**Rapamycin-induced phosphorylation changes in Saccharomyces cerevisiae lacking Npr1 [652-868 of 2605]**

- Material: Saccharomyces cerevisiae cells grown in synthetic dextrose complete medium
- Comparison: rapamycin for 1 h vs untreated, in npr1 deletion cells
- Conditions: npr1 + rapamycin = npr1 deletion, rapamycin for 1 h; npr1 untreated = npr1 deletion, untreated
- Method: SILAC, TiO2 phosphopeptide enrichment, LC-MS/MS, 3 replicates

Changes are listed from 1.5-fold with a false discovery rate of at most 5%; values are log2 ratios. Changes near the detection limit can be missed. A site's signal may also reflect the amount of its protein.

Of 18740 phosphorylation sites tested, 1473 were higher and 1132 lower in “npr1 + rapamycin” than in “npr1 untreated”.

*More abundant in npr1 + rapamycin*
gene	residue	protein_id	name	log2_ratio	consistent_replicates
SEA4	S123	P38164	SEH-associated protein 4	+1.5	3/3
FMP42	S238	Q04991	Protein FMP42	+1.5	3/3
EAP1	S387	P36041	Protein EAP1	+1.5	3/3
CHD1	T1302	P32657	Chromo domain-containing protein 1	+1.5	3/3
YBR287W	S231	P38355	Uncharacterized transporter YBR287W	+1.5	3/3
PMD1	S1660	P32634	Negative regulator of sporulation PMD1	+1.5	3/3
ARO4	S2	P32449	Phospho-2-dehydro-3-deoxyheptonate aldolase, tyrosine-inhibited	+1.5	3/3
AZF1	S187	P41696	Transcription factor AZF1	+1.5	2/2
APE1	S206	P14904	Vacuolar aminopeptidase 1	+1.5	3/3
ECM21	S148	P38167	Protein ECM21	+1.5	2/2
SPP382	T89	Q06411	Pre-mRNA-splicing factor SPP382	+1.5	3/3
DOA4	S498	P32571	Ubiquitin carboxyl-terminal hydrolase 4	+1.5	2/2
GLN1	S369	P32288	Glutamine synthetase	+1.5	2/2
CHD1	S1300	P32657	Chromo domain-containing protein 1	+1.5	2/2
KNS1	S583	P32350	Dual specificity protein kinase KNS1	+1.5	3/3
TPM1	S112	P17536	Tropomyosin-1	+1.4	2/2
YLR257W	S268	Q06146	Uncharacterized protein YLR257W	+1.4	2/2
MDG1	S297	P53885	Signal transduction protein MDG1	+1.4	3/3
GAT2	S292	P40209	Protein GAT2	+1.4	3/3
UBX7	S371	P38349	UBX domain-containing protein 7	+1.4	3/3
ATG45	S107	P40543	Autophagy receptor ATG45	+1.4	2/2
BCY1	S68	P07278	cAMP-dependent protein kinase regulatory subunit	+1.4	3/3
NOC2	S70	P39744	Nucleolar complex protein 2	+1.4	3/3
MET12	S358	P46151	Methylenetetrahydrofolate reductase 1	+1.4	2/2
CHZ1	S25	P40019	Histone H2A.Z-specific chaperone CHZ1	+1.4	3/3
APL2	S287	P36000	AP-1 complex subunit beta-1	+1.4	3/3
LAM4	S458	P38800	Membrane-anchored lipid-binding protein LAM4	+1.4	3/3
NCL1	T665	P38205	Multisite-specific tRNA:(cytosine-C(5))-methyltransferase	+1.4	3/3
TMC1	S2	Q08422	AN1-type zinc finger protein TMC1	+1.4	3/3
AVT1	S64	P47082	Vacuolar amino acid transporter 1	+1.4	3/3
DIP5	S19	P53388	Dicarboxylic amino acid permease	+1.4	2/2
PTK2	S632	P47116	Serine/threonine-protein kinase PTK2/STK2	+1.4	3/3
PUF3	S199	Q07807	mRNA-binding protein PUF3	+1.4	3/3
RPD3	T6	P32561	Histone deacetylase RPD3	+1.4	3/3
HSP104	S535	P31539	Heat shock protein 104	+1.4	3/3
YLR149C	T646	Q99296	Uncharacterized protein YLR149C	+1.4	2/2
GDH2	S482	P33327	NAD-specific glutamate dehydrogenase	+1.4	3/3
CIN5	S196	P40917	AP-1-like transcription factor YAP4	+1.4	3/3
DUF1	T728	Q99247	DUB-associated factor 1	+1.4	3/3
PFK26	S644	P40433	6-phosphofructo-2-kinase 1	+1.4	3/3
ETT1	T34	Q08421	Enhancer of translation termination 1	+1.4	3/3
MSN2	S110	P33748	Zinc finger protein MSN2	+1.4	3/3
SNF2	T379	P22082	Transcription regulatory protein SNF2	+1.4	3/3
YNK1	S121	P36010	Nucleoside diphosphate kinase	+1.4	3/3
DUF1	S649	Q99247	DUB-associated factor 1	+1.4	3/3
RIM4	S525	P38741	Meiotic activator RIM4	+1.4	3/3
MRS6	S3	P32864	Rab proteins geranylgeranyltransferase component A	+1.4	3/3
TIF4632	T189	P39936	Eukaryotic initiation factor 4F subunit p130	+1.4	3/3
STB3	T262	Q12427	Protein STB3	+1.4	2/2
HOS4	T688	P40480	Protein HOS4	+1.4	3/3
YLR149C	S651	Q99296	Uncharacterized protein YLR149C	+1.4	3/3
SIP3	S27	P38717	Membrane-anchored lipid-binding protein SIP3	+1.4	2/2
STU1	S578	P38198	Protein STU1	+1.4	3/3
YGR250C	S485	P53316	Uncharacterized RNA-binding protein YGR250C	+1.4	3/3
ALK1	T305	P43633	Serine/threonine-protein kinase Haspin homolog ALK1	+1.4	3/3
BUG1	T51	Q12191	Binder of USO1 and GRH1 protein 1	+1.4	2/2
HOS4	S698	P40480	Protein HOS4	+1.4	3/3
GCS1	T170	P35197	ADP-ribosylation factor GTPase-activating protein GCS1	+1.4	3/3
IGO2	S63	Q9P305	mRNA stability protein IGO2	+1.4	3/3
GPA2	S445	P10823	Guanine nucleotide-binding protein alpha-2 subunit	+1.4	3/3
USV1	S385	Q12132	Nutrient and stress factor 1	+1.4	3/3
ATG11	S613	Q12527	Autophagy-related protein 11	+1.4	3/3
KCH1	S401	P47114	Low affinity K(+) transporter 1	+1.4	2/2
STB3	S9	Q12427	Protein STB3	+1.4	3/3
PTR2	S39	P32901	Peptide transporter PTR2	+1.4	3/3
YOR062C	S153	P36025	Uncharacterized protein YOR062C	+1.4	3/3
ALY2	S6	P47029	Arrestin-related trafficking adapter 3	+1.4	2/2
YPR172W	S99	Q06608	Pyridoxamine 5'-phosphate oxidase homolog	+1.4	3/3
FHL1	T165	P39521	Pre-rRNA-processing protein FHL1	+1.4	2/2
PSP2	S340	P50109	Protein PSP2	+1.4	3/3
YNG2	S183	P38806	Chromatin modification-related protein YNG2	+1.4	3/3
ROG3	S431	P43602	Protein ROG3	+1.4	2/2
RPH1	S412	P39956	DNA damage-responsive transcriptional repressor RPH1	+1.4	3/3
VSB1	S832	P53273	Vacuolar basic amino acid transporter VSB1	+1.4	3/3
SCS2	T204	P40075	Vesicle-associated membrane protein-associated protein SCS2	+1.4	3/3
HER1	T208	Q12276	HMG2-induced ER-remodeling protein 1	+1.4	2/2
DCS2	T64	Q12123	Inactive diphosphatase DCS2	+1.4	2/2
CPS1	S70	P27614	Carboxypeptidase S	+1.3	3/3
GLT1	S33	Q12680	Glutamate synthase [NADH]	+1.3	2/2
RIM4	S328	P38741	Meiotic activator RIM4	+1.3	3/3
TGL5	S620	Q12043	Triacylglycerol lipase 5	+1.3	2/2
CIP1	S345	Q02606	Cyclin-dependent kinase inhibitor CIP1	+1.3	3/3
PHM7	S812	Q12252	Phosphate metabolism protein 7	+1.3	3/3
TIF4631	T294	P39935	Eukaryotic initiation factor 4F subunit p150	+1.3	3/3
CRN1	S497	Q06440	Coronin-like protein	+1.3	2/2
ATG33	S113	Q06485	Autophagy-related protein 33	+1.3	2/2
CIP1	T65	Q02606	Cyclin-dependent kinase inhibitor CIP1	+1.3	3/3
YER079W	S7	P40052	Uncharacterized protein YER079W	+1.3	3/3
NRG1	S98	Q03125	Transcriptional regulator NRG1	+1.3	3/3
SLT2	S428	Q00772	Mitogen-activated protein kinase SLT2/MPK1	+1.3	2/2
UBP13	S261	P38187	Ubiquitin carboxyl-terminal hydrolase 13	+1.3	3/3
HSP42	S182	Q12329	Heat shock protein 42	+1.3	3/3
SIN3	T304	P22579	Transcriptional regulatory protein SIN3	+1.3	3/3
ATG13	S535	Q06628	Autophagy-related protein 13	+1.3	2/2
IMP2'	S4	P32351	Sugar utilization regulatory protein IMP2	+1.3	3/3
KSP1	T526	P38691	Serine/threonine-protein kinase KSP1	+1.3	3/3
YGR250C	S482	P53316	Uncharacterized RNA-binding protein YGR250C	+1.3	3/3
TSL1	S77	P38427	Trehalose synthase complex regulatory subunit TSL1	+1.3	3/3
ATG19	T239	P35193	Autophagy-related protein 19	+1.3	2/2
RTG3	T56	P38165	Retrograde regulation protein 3	+1.3	2/2
TPO4	T608	Q12256	Polyamine transporter 4	+1.3	3/3
BOI1	T158	P38041	BEM1-interacting protein 1	+1.3	3/3
APL5	T930	Q08951	AP-3 complex subunit delta	+1.3	3/3
CDC48	S12	P25694	Cell division control protein 48	+1.3	2/2
YLR257W	S129	Q06146	Uncharacterized protein YLR257W	+1.3	3/3
MAF1	S179	P41910	Repressor of RNA polymerase III transcription MAF1	+1.3	3/3
AZF1	S61	P41696	Transcription factor AZF1	+1.3	3/3
DAL81	S862	P21657	Transcriptional activator protein DAL81	+1.3	2/2

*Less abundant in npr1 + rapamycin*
gene_name	site	accession	description	log2_ratio	consistent_replicates
YCF1	S908	P39109	Metal resistance protein YCF1	-1.3	3/3
OLA1	S34	P38219	Obg-like ATPase 1	-1.3	3/3
NSR1	S409	P27476	Nuclear localization sequence-binding protein	-1.3	2/2
FUS1	S256	P11710	Nuclear fusion protein FUS1	-1.3	3/3
ATG13	S382	Q06628	Autophagy-related protein 13	-1.2	3/3
MED1	S404	Q12321	Mediator of RNA polymerase II transcription subunit 1	-1.2	3/3
ZRT3	S188	P34240	Zinc-regulated transporter 3	-1.2	3/3
RIX7	S158	Q07844	Ribosome biogenesis ATPase RIX7	-1.2	2/2
GYP1	S87	Q08484	GTPase-activating protein GYP1	-1.2	3/3
SAC7	S465	P17121	GTPase-activating protein SAC7	-1.2	3/3
HST3	S7	P53687	NAD-dependent histone deacetylase HST3	-1.2	3/3
RPN11	S15	P43588	Ubiquitin carboxyl-terminal hydrolase RPN11	-1.2	2/2
VTC2	S182	P43585	Vacuolar transporter chaperone complex subunit 2	-1.2	3/3
BCK1	S1061	Q01389	Serine/threonine-protein kinase BCK1/SLK1/SSP31	-1.2	3/3
MAK21	S12	Q12176	Ribosome biogenesis protein MAK21	-1.2	2/2
ZRT2	S221	Q12436	Zinc-regulated transporter 2	-1.2	3/3
PBP4	S24	Q07362	Protein PBP4	-1.2	2/2
HSP30	S312	P25619	30 kDa heat shock protein	-1.2	3/3
MED1	S423	Q12321	Mediator of RNA polymerase II transcription subunit 1	-1.2	2/2
DSK2	S213	P48510	Ubiquitin domain-containing protein DSK2	-1.2	2/2
BCK1	S421	Q01389	Serine/threonine-protein kinase BCK1/SLK1/SSP31	-1.2	2/2
GIN4	T435	Q12263	Serine/threonine-protein kinase GIN4	-1.2	3/3
YPK3	S105	P38070	Serine/threonine-protein kinase YPK3	-1.2	3/3
HLR1	T17	Q04429	Protein HLR1	-1.2	3/3
PIB2	S6	P53191	Glutamine sensor PIB2	-1.2	3/3
PEX5	S7	P35056	Peroxisomal targeting signal receptor	-1.2	2/2
RNR1	S824	P21524	Ribonucleoside-diphosphate reductase large chain 1	-1.2	3/3
MIG3	S242	P39943	Transcription corepressor MIG3	-1.2	3/3
RIO1	S2	Q12196	Serine/threonine-protein kinase RIO1	-1.2	2/2
LHP1	S264	P33399	La protein homolog	-1.2	3/3
APL3	S738	P38065	AP-2 complex subunit alpha	-1.2	2/2
IFH1	S6	P39520	Protein IFH1	-1.2	3/3
TCO89	S387	Q08921	Target of rapamycin complex 1 subunit TCO89	-1.2	3/3
AMN1	S127	P38285	Antagonist of mitotic exit network protein 1	-1.2	3/3
YEL1	S283	P34225	Guanine-nucleotide exchange factor YEL1	-1.2	3/3
SOK2	S661	P53438	Protein SOK2	-1.2	2/2
AVO1	S364	Q08236	Target of rapamycin complex 2 subunit AVO1	-1.2	2/2
NAP1	T20	P25293	Nucleosome assembly protein	-1.2	3/3
BFR2	S44	Q06631	Protein BFR2	-1.2	3/3
MAM3	S614	Q12296	Protein MAM3	-1.2	3/3
NUP159	S721	P40477	Nucleoporin NUP159	-1.2	3/3
HSE1	S379	P38753	Class E vacuolar protein-sorting machinery protein HSE1	-1.2	3/3
EXO1	S431	P39875	Exodeoxyribonuclease 1	-1.2	3/3
PIN4	S636	P34217	RNA-binding protein PIN4	-1.2	2/2
GIS3	S333	Q12418	Protein GIS3	-1.2	3/3
HLR1	S300	Q04429	Protein HLR1	-1.2	2/2
RPN4	S326	Q03465	Protein RPN4	-1.2	2/2
KSP1	S827	P38691	Serine/threonine-protein kinase KSP1	-1.2	3/3
TCO89	S84	Q08921	Target of rapamycin complex 1 subunit TCO89	-1.2	3/3
RPC82	S394	P32349	DNA-directed RNA polymerase III subunit RPC3	-1.1	3/3
NUP42	S137	P49686	Nucleoporin NUP42	-1.1	3/3
DOT6	T292	P40059	Transcriptional regulatory protein DOT6	-1.1	2/2
GEA2	T313	P39993	ARF guanine-nucleotide exchange factor 2	-1.1	2/2
TCO89	T139	Q08921	Target of rapamycin complex 1 subunit TCO89	-1.1	2/2
GUS1	T472	P46655	Glutamate--tRNA ligase, cytoplasmic	-1.1	3/3
RRP9	S119	Q06506	Ribosomal RNA-processing protein 9	-1.1	2/2
HOT1	T387	Q03213	High-osmolarity-induced transcription protein 1	-1.1	3/3
KIN2	T611	P13186	Serine/threonine-protein kinase KIN2	-1.1	3/3
JSN1	T62	P47135	Protein JSN1	-1.1	2/2
FUI1	T19	P38196	Uridine permease	-1.1	2/2
ATG13	S280	Q06628	Autophagy-related protein 13	-1.1	3/3
FUN12	S257	P39730	Eukaryotic translation initiation factor 5B	-1.1	3/3
YEH2	S73	Q07950	Sterol esterase 2	-1.1	3/3
YPK9	S177	Q12697	Vacuolar cation-transporting ATPase YPK9	-1.1	3/3
REV1	S91	P12689	DNA repair protein REV1	-1.1	2/2
MSN2	S398	P33748	Zinc finger protein MSN2	-1.1	3/3
YDL129W	S208	Q07555	Uncharacterized protein YDL129W	-1.1	3/3
HLR1	S299	Q04429	Protein HLR1	-1.1	2/2
MKT1	S8	P40850	Post-transcriptional regulator MKT1	-1.1	2/2
YLR413W	T656	Q06689	Cell membrane protein YLR413W	-1.1	3/3
YCR023C	S321	P25351	Major facilitator superfamily domain-containing protein YCR023C	-1.1	3/3
CLN2	S412	P20438	G1/S-specific cyclin CLN2	-1.1	3/3
PDR12	T1500	Q02785	ATP-dependent permease PDR12	-1.1	2/2
RPF1	T69	P38805	Ribosome production factor 1	-1.1	2/2
MDS3	S472	P53094	Negative regulator of sporulation MDS3	-1.1	3/3
HAP4	S288	P14064	Transcriptional activator HAP4	-1.1	2/2
BAP2	S21	P38084	Leu/Val/Ile amino-acid permease	-1.1	3/3
NNK1	S149	P36003	Nitrogen network kinase 1	-1.1	3/3
COG6	S229	P53959	Conserved oligomeric Golgi complex subunit 6	-1.1	2/2
ALR1	S670	Q08269	Magnesium transporter ALR1	-1.1	2/2
NUP1	S161	P20676	Nucleoporin NUP1	-1.1	3/3
VSB1	S107	P53273	Vacuolar basic amino acid transporter VSB1	-1.1	2/2
DOT6	S590	P40059	Transcriptional regulatory protein DOT6	-1.1	3/3
ATG1	S515	P53104	Serine/threonine-protein kinase ATG1	-1.1	3/3
LSB6	S320	P42951	Phosphatidylinositol 4-kinase LSB6	-1.1	2/2
FUI1	S11	P38196	Uridine permease	-1.1	3/3
PET9	S3	P18239	ADP,ATP carrier protein 2	-1.1	2/2
SYT1	S405	Q06836	Arf guanine nucleotide exchange factor SYT1	-1.1	3/3
BNI1	S1140	P41832	Protein BNI1	-1.1	2/2
NUP1	T159	P20676	Nucleoporin NUP1	-1.1	3/3
IPI1	S35	P38803	Pre-rRNA-processing protein IPI1	-1.1	3/3
MMP1	S6	Q12372	S-methylmethionine permease 1	-1.1	3/3
CNS1	S3	P33313	Hsp70/Hsp90 co-chaperone CNS1	-1.1	2/2
HAL5	S353	P38970	Serine/threonine-protein kinase HAL5	-1.1	3/3
HLR1	S43	Q04429	Protein HLR1	-1.1	2/2
UTP10	S452	P42945	U3 small nucleolar RNA-associated protein 10	-1.1	3/3
SAK1	S682	P38990	SNF1-activating kinase 1	-1.1	3/3
IRR1	S14	P40541	Cohesin subunit SCC3	-1.1	2/2
NCS6	S2	P53088	Cytoplasmic tRNA 2-thiolation protein 1	-1.1	3/3
YDR179W-A	S39	Q03983	Uncharacterized protein YDR179W-A	-1.1	2/2
MET30	S10	P39014	F-box protein MET30	-1.1	2/2
SKG6	S219	P32900	Protein SKG6	-1.1	3/3
AVT1	S115	P47082	Vacuolar amino acid transporter 1	-1.1	3/3
ATP3	S7	P38077	ATP synthase subunit gamma, mitochondrial	-1.1	3/3
SCH9	T422	P11792	Serine/threonine-protein kinase SCH9	-1.1	3/3
SKG6	S639	P32900	Protein SKG6	-1.1	3/3
PSR1	S61	Q07800	Phosphatase PSR1	-1.1	2/2
ADF1	S58	Q2V2Q1	Antisense of depressing factor protein 1	-1.1	3/3
KRE33	S989	P53914	RNA cytidine acetyltransferase	-1.1	3/3